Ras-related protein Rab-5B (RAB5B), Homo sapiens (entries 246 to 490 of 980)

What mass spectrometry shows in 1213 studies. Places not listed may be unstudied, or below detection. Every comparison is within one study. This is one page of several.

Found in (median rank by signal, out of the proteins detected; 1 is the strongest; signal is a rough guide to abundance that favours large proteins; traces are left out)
MOLM-13 cells  no. 1900 of 7600 (2 studies, 1900 to 2000)
AML cells  no. 1700 of 5800 (4 studies, 1000 to 2200)
neural stem cells  no. 2000 of 8400 (2 studies, 1700 to 2300)
tumor  no. 1700 of 6200 (1 study)
astrocytes (Homo sapiens with Severe acute respiratory syndrome coronavirus 2)  no. 1700 of 5600 (1 study)
hTERT RPE-1 cells  no. 1900 of 7100 (3 studies, 1600 to 2400)
midbrain organoids  no. 1500 of 4400 (2 studies, 580 to 2400)
double-positive cells  no. 1700 of 5800 (1 study)
Huh-7 Lunet cells  no. 1200 of 2700 (1 study)
HEK293 Flp-In cells  no. 2100 of 8400 (1 study)
KMS-34 cells  no. 1500 of 4700 (1 study)
transplanted colon organoids  no. 1500 of 4700 (1 study)
proximal tubular epithelial cells  no. 1800 of 6400 (1 study)
epidermis  no. 1100 of 2300 (3 studies, 720 to 1200)
peripheral blood mononuclear cells  no. 1700 of 5900 (5 studies, 840 to 2500)
T cells  no. 1400 of 3900 (6 studies, 740 to 2400)
diffuse intrinsic pontine glioma cells  no. 1200 of 2600 (1 study)
naive B cells  no. 1300 of 3300 (2 studies, 610 to 2000)
LNCaP cells  no. 1800 of 6100 (6 studies, 250 to 2300)
neurons  no. 1700 of 5800 (1 study)
cerebellar cortex  no. 880 of 1500 (1 study)
adipose tissue mast cells  no. 1200 of 3000 (1 study)
breast cell lines  no. 1100 of 2300 (1 study)
monocyte-derived macrophages  no. 1700 of 5700 (7 studies, 300 to 2300)
HFFF-TERT fibroblasts (Homo sapiens with human cytomegalovirus)  no. 1700 of 5800 (1 study)
PEO1 cells  no. 1800 of 6300 (1 study)
low-grade serous ovarian carcinoma cell lines  no. 1700 of 5500 (1 study)
T47D cells  no. 1500 of 4300 (8 studies, middle half 1400 to 2200)
thyroid gland  no. 1500 of 4100 (2 studies, 460 to 2500)
telencephalic organoids  no. 1800 of 5900 (1 study)
HMEC-1 cells  no. 1300 of 3300 (1 study)
RPE1 cells  no. 1600 of 4600 (3 studies, 1500 to 2100)
OVCAR-8 cells  no. 1800 of 6300 (2 studies, 1700 to 2000)
trigeminal ganglion  no. 1100 of 2300 (1 study)
Mast97 cells  no. 2200 of 8700 (1 study)
MEG-01 cells  no. 2000 of 7300 (2 studies, 1200 to 2800)
intermediate monocytes  no. 1500 of 4100 (1 study)
SEM cells  no. 2100 of 8100 (1 study)
heart  no. 1400 of 3500 (4 studies, 920 to 1800)
dermal microvascular endothelial cells  no. 1900 of 6700 (2 studies, 810 to 3000)
nasal epithelium ALI culture  no. 1500 of 4300 (1 study)
lung  no. 1500 of 4000 (8 studies, middle half 1100 to 2000)
MV4-11 cells  no. 1900 of 6300 (6 studies, 1200 to 2800)
HUVEC  no. 1900 of 6500 (5 studies, 1400 to 2100)
KCNR cells  no. 2200 of 8700 (1 study)
dorsolateral prefrontal cortex  no. 1300 of 2800 (1 study)
HBLAK cells  no. 1200 of 2400 (1 study)
right ventricle myocardium  no. 1200 of 2600 (1 study)
92-1 cells  no. 1300 of 2900 (1 study)
premotor cortex  no. 1500 of 3700 (1 study)
AMO-1 cells  no. 1700 of 5300 (1 study)
saliva  no. 830 of 1200 (1 study)
iPSC-derived microglia  no. 1900 of 6500 (3 studies, 1300 to 2400)
carotid atherosclerotic plaque  no. 1300 of 3000 (2 studies, 780 to 1900)
visceral adipose tissue  no. 1200 of 2400 (2 studies, 1000 to 1300)
nasal epithelium ALI culture (Homo sapiens with Severe acute respiratory syndrome coronavirus 2)  no. 1600 of 4300 (1 study)
myotubes  no. 1200 of 2500 (3 studies, 1200 to 2100)
glioblastoma tumor  no. 1400 of 3100 (1 study)
Calu-3 cells  no. 2100 of 7400 (2 studies, 1500 to 2700)
cardiac fibroblasts  no. 1400 of 3200 (2 studies, 1200 to 1500)
HFE145 cells  no. 1200 of 2400 (1 study)
type 2 skeletal muscle fibers  no. 1100 of 1900 (1 study)
CaOV3 cells  no. 1700 of 5000 (1 study)
skin fibroblasts  no. 1600 of 4400 (7 studies, 630 to 2300)
HaCaT cells  no. 2000 of 6600 (5 studies, 1200 to 4600)
meninges  no. 1300 of 2800 (2 studies, 1000 to 1600)
ovarian tumor  no. 2100 of 7300 (3 studies, 1200 to 2300)
OVCAR-3 cells  no. 2300 of 8700 (2 studies, 1600 to 3000)
primary hepatocytes  no. 1800 of 5400 (2 studies)
melanoma tumor  no. 1300 of 2700 (1 study)
pancreatic stellate cells  no. 1600 of 4200 (1 study)
mobilized peripheral blood CD34+ cells  no. 2200 of 8300 (1 study)
UPMM2 cells  no. 1300 of 3000 (1 study)
aortic endothelial cells  no. 1900 of 6100 (2 studies, 1600 to 2300)
head and neck squamous cell carcinoma tumor  no. 2400 of 9200 (1 study)
1411H cells  no. 1100 of 2100 (1 study)
THP-1 cells  no. 1800 of 5100 (15 studies, middle half 1100 to 2200)
Panc 10.05 cells  no. 1800 of 5500 (1 study)
PC-3 cells  no. 1900 of 5800 (10 studies, middle half 1100 to 2300)
skin mast cells  no. 1400 of 2900 (1 study)
HEK293 cells  no. 2000 of 6700 (38 studies, middle half 1400 to 3000)
blastocyst  no. 1900 of 5800 (1 study)
hepatic stellate cells  no. 2000 of 6400 (1 study)
olfactory neuroepithelial cells  no. 1400 of 2900 (1 study)
peripheral blood leukemia cells  no. 1900 of 5600 (3 studies, 1900 to 2400)
peripheral blood AML blasts  no. 1900 of 5500 (1 study)
glioblastoma stem cells  no. 1400 of 2900 (2 studies, 990 to 1800)
HT-1080 cells  no. 1800 of 5000 (5 studies, 1000 to 5100)
kidney cortex  no. 1800 of 4600 (2 studies, 1700 to 1800)
NCI-H292 cells  no. 2000 of 6000 (1 study)
pelvis  no. 1900 of 5400 (1 study)
melanoma  no. 2200 of 7300 (3 studies, 420 to 3400)
pancreas  no. 1700 of 4500 (5 studies, 920 to 1900)
skull  no. 1700 of 4200 (2 studies, 1600 to 1800)
monocytes  no. 1400 of 2900 (4 studies, 840 to 1900)
small airway  no. 1300 of 2600 (1 study)
prostate cancer cells  no. 2400 of 8400 (2 studies, 2200 to 2600)
brainstem organoids  no. 1400 of 3000 (1 study)
gingiva  no. 990 of 1400 (1 study)
regulatory T cells  no. 1500 of 3100 (1 study)
liver  no. 1800 of 4800 (18 studies, middle half 1400 to 2100)
SW480 cells  no. 2200 of 6900 (7 studies, 1000 to 4600)
liver spheroids  no. 2000 of 5900 (1 study)
synovial fibroblasts  no. 2000 of 6000 (1 study)
Calu-3 cells (Homo sapiens with Severe acute respiratory syndrome coronavirus 2)  no. 2300 of 7400 (4 studies, 1600 to 3800)
bone marrow mesenchymal stromal cells  no. 1800 of 4800 (2 studies, 1400 to 2300)
iPSC-derived myoblasts  no. 2000 of 5700 (1 study)
UPMM3 cells  no. 1500 of 3200 (1 study)
Huh7 cells  no. 2200 of 7200 (11 studies, middle half 2000 to 2500)
HPAC cells  no. 2100 of 6100 (1 study)
ML-2 cells  no. 2000 of 5800 (1 study)
epithelium overlying fibroblastic foci  no. 1300 of 2500 (1 study)
epidermis of skin equivalent  no. 1600 of 3700 (1 study)
Capan-2 cells  no. 1900 of 4900 (1 study)
SNU-387 cells  no. 2100 of 6300 (2 studies, 1900 to 2300)
oral squamous cell carcinoma  no. 1800 of 4600 (1 study)
iPSC-derived retinal pigment epithelium  no. 2300 of 7600 (1 study)
AsPC-1 cells  no. 2000 of 5300 (2 studies, 1900 to 2100)
T24 cells  no. 2100 of 5700 (3 studies, 1500 to 3200)
Panc-1 cells  no. 2100 of 6200 (6 studies, 580 to 3400)
fibroblastic foci  no. 1400 of 2700 (1 study)
RH36 cells  no. 1800 of 4300 (1 study)
bone marrow mesenchymal stem cells  no. 1700 of 4000 (3 studies, 520 to 4300)
cortical organoids  no. 1900 of 4900 (4 studies, 1100 to 2200)
451Lu cells  no. 1700 of 4000 (1 study)
aortic smooth muscle cells  no. 2000 of 5300 (1 study)
SK-MEL-28 cells  no. 2300 of 7000 (2 studies, 1300 to 3200)
brown adipocytes  no. 1500 of 3100 (1 study)
NCI-H929 cells  no. 2500 of 8500 (1 study)
meibomian gland carcinoma cells  no. 1700 of 3800 (1 study)
ovarian carcinoma  no. 1800 of 4400 (1 study)
coronary artery endothelial cells  no. 1600 of 3400 (2 studies, 1400 to 1800)
exocrine pancreas parenchyma  no. 1400 of 2500 (1 study)
intestine  no. 1300 of 2400 (2 studies, 1200 to 1500)
iPSC-derived neural cells  no. 2500 of 8300 (1 study)
fibroblasts  no. 1900 of 4700 (5 studies, 1200 to 3500)
skin  no. 1600 of 3600 (8 studies, middle half 1300 to 1900)
CD3+ T cells  no. 1500 of 3100 (1 study)
TT cells  no. 2500 of 8100 (1 study)
HFF-1 cells  no. 1900 of 4700 (4 studies, 670 to 2200)
Ishikawa cells  no. 2000 of 5400 (2 studies, 1400 to 2600)
bladder cancer cell lines  no. 1900 of 4900 (1 study)
low-density neutrophils  no. 1600 of 3200 (1 study)
conventional CD4+ T cells  no. 1500 of 3000 (1 study)
SH-SY5Y cells  no. 2500 of 8000 (10 studies, middle half 2100 to 3700)
pericytes  no. 2200 of 6500 (1 study)
differentiated neural progenitor cells  no. 2100 of 5900 (1 study)
adrenal medulla  no. 1400 of 2400 (1 study)
breast tumor  no. 1800 of 4400 (6 studies, 1500 to 2300)
pluripotent stem cell-derived neurons  no. 1800 of 4100 (1 study)
MM.1S cells  no. 2100 of 5600 (8 studies, middle half 1400 to 2800)
Kasumi-1 cells  no. 2000 of 5200 (2 studies, 1600 to 2400)
HSMM-C3 cells  no. 1800 of 4100 (1 study)
BT-20 cells  no. 2500 of 8100 (1 study)
uterine fluid  no. 1400 of 2400 (1 study)
cardiac organoids  no. 2100 of 5200 (2 studies, 1600 to 2500)
colorectal cancer organoids  no. 2300 of 6300 (2 studies, 1800 to 2700)
prostate  no. 1400 of 2500 (3 studies, 670 to 1600)
dermal lymphatic endothelial cells  no. 1900 of 4600 (1 study)
Huh1 cells  no. 2200 of 5900 (2 studies, 1800 to 2500)
skeletal muscle myotubes  no. 1700 of 3400 (2 studies, 1300 to 2000)
BeWo b30 cells  no. 1800 of 4000 (1 study)
luminal progenitor cells  no. 2200 of 5800 (1 study)
tear fluid  no. 1500 of 2700 (4 studies, 970 to 2000)
PNT1A cells  no. 2100 of 5300 (1 study)
trophoblast stem cells  no. 2100 of 5200 (2 studies, 1800 to 2300)
trophectoderm-like cells  no. 2700 of 8600 (1 study)
anus  no. 1500 of 2600 (1 study)
RCC4 cells  no. 2300 of 6300 (1 study)
MCF-7 cells  no. 2000 of 4600 (28 studies, middle half 1300 to 2500)
colon mucosa  no. 1800 of 3700 (4 studies, 1600 to 2100)
Jurkat cells  no. 2300 of 6500 (12 studies, middle half 1800 to 2900)
Huh7 cells (Homo sapiens with Severe acute respiratory syndrome coronavirus 2)  no. 2500 of 7600 (1 study)
RS4;11 cells  no. 2200 of 5800 (1 study)
OE33 cells  no. 1800 of 3700 (1 study)
granulosa cells  no. 2000 of 4600 (3 studies, 780 to 2100)
placenta barrier model  no. 2400 of 7000 (1 study)
N/TERT-1 keratinocytes  no. 2400 of 6900 (1 study)
lung tumor  no. 1900 of 4100 (4 studies, 1500 to 2500)
OCI-AML2 cells  no. 2100 of 5200 (2 studies, 2000 to 2200)
hepatocytes  no. 1900 of 4300 (6 studies, 1500 to 2400)
foreskin fibroblasts  no. 1600 of 3000 (3 studies, 1500 to 1900)
Flp-In 293 cells  no. 2600 of 7700 (1 study)
HL-60 cells  no. 2200 of 5700 (3 studies, 1700 to 3500)
HK-2 cells  no. 2000 of 4600 (2 studies, 1300 to 2700)
kidney tubular epithelial cells  no. 2800 of 9200 (1 study)
myospheres  no. 1500 of 2500 (1 study)
mesenchymal stem cells  no. 2000 of 4800 (4 studies, 1200 to 3100)
kidney organoids  no. 1800 of 3800 (2 studies, 1800 to 1900)
THP-1 cells (Homo sapiens with Mycobacterium marinum)  no. 1600 of 3100 (1 study)
fibroblasts (Homo sapiens with human cytomegalovirus)  no. 2400 of 6600 (1 study)
meningioma  no. 1400 of 2100 (1 study)
honeycomb cyst airway  no. 1800 of 3500 (1 study)
T-REx-293 cells  no. 2500 of 7100 (2 studies, 2200 to 2800)
kidney tubulointerstitium  no. 2500 of 6800 (1 study)
Huh7 cells (Homo sapiens with MERS coronavirus)  no. 2500 of 6900 (1 study)
RPMI-8226 cells  no. 2400 of 6200 (2 studies, 2300 to 2400)
RC-K8 cells  no. 2600 of 7800 (1 study)
GAMG cells  no. 2500 of 7000 (2 studies, 1900 to 3200)
bone marrow stromal cells  no. 1600 of 2800 (2 studies, 920 to 2300)
OMM2.3 cells  no. 1700 of 3300 (1 study)
CD34+ bone marrow cells  no. 1900 of 4100 (1 study)
NUGC-4 cells  no. 1500 of 2300 (1 study)
NB4 cells  no. 2100 of 4900 (2 studies, 1800 to 2400)
A549-ACE2 cells (Homo sapiens with Severe acute respiratory syndrome-related coronavirus)  no. 2300 of 5700 (1 study)
HT-29 cells  no. 2600 of 7500 (5 studies, 1300 to 4300)
ABC-1 cells  no. 1700 of 3300 (1 study)
cultured adipocytes  no. 2300 of 6000 (1 study)
C-28/I2 cells  no. 1900 of 3800 (1 study)
lung adenocarcinoma cells  no. 2600 of 7100 (2 studies, 1800 to 3300)
TIG-3 cells  no. 2500 of 6700 (1 study)
iPS cells  no. 2600 of 7100 (2 studies, 2300 to 2900)
sonicate fluid  no. 1600 of 2700 (1 study)
CuFi-5 cells  no. 1800 of 3700 (1 study)
U-87 MG cells  no. 2200 of 5200 (4 studies, 1400 to 3500)
A549-ACE2 cells  no. 2300 of 5400 (2 studies, 2200 to 2300)
Tig120 fibroblasts  no. 1800 of 3500 (1 study)
DLD-1 cells  no. 2500 of 6600 (5 studies, 2100 to 3900)
CD8+ CAR-T cells  no. 2500 of 6400 (1 study)
SK-N-BE(2) cells  no. 2500 of 6800 (2 studies, 1200 to 3900)
OPM-2 cells  no. 2800 of 8100 (1 study)
myoblasts  no. 1600 of 2700 (2 studies, 1300 to 1900)
H226 cells  no. 1700 of 3100 (1 study)
teratoma  no. 1800 of 3400 (1 study)
MelJuSo cells  no. 2200 of 5000 (2 studies, 2100 to 2300)
Caco-2 cells  no. 2200 of 4900 (6 studies, 1300 to 3000)
HD-MB03 cells  no. 2100 of 4300 (2 studies, 1400 to 2700)
HFFF2 cells  no. 2600 of 6700 (1 study)
SET-2 cells  no. 2400 of 5900 (1 study)
pluripotent stem cells  no. 2400 of 5600 (1 study)
CD8+ T cells  no. 1600 of 2600 (3 studies, 760 to 1600)
JHOC-5 cells  no. 2600 of 6900 (2 studies, 1700 to 3500)
naive T cells  no. 2300 of 5400 (1 study)
SK-MEL-239 cells  no. 2100 of 4700 (1 study)
myoblasts (Homo sapiens with Zika virus)  no. 1800 of 3300 (1 study)
ovarian clear cell carcinoma cells  no. 2500 of 6100 (1 study)
iPSC-derived astrocytes (Homo sapiens with JC polyomavirus)  no. 2800 of 7600 (1 study)
iPSC-derived neuronal cells  no. 2800 of 7600 (1 study)
SW620 cells  no. 2600 of 6800 (3 studies, 1100 to 4300)
LS1034 cells  no. 2800 of 7900 (1 study)
LM3 cells  no. 2300 of 5300 (1 study)
Huh7 cells (Homo sapiens with SARS coronavirus)  no. 2600 of 6500 (1 study)
gastric cancer cell lines  no. 2800 of 7500 (1 study)
HPAF-II cells  no. 2200 of 4900 (1 study)
H4 neuroglioma cells  no. 1900 of 3500 (1 study)